VIT_12s0028g01820 (Aspartate aminotransferase) in Vitis vinifera

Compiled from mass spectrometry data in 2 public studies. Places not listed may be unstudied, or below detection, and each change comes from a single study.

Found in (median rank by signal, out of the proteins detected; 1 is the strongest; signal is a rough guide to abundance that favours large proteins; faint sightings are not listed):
• berry skin (Vitis vinifera with Vitis labrusca) | no. 360 of 820 (1 study)
• berry skin | no. 590 of 1000 (1 study)
• berry skin (Vitis vinifera with Vitis berlandieri with Vitis riparia) | no. 650 of 1000 (1 study)
• leaf (Vitis vinifera with Grapevine red blotch virus) | no. 1500 of 3000 (1 study)
• leaf | no. 1500 of 2900 (1 study)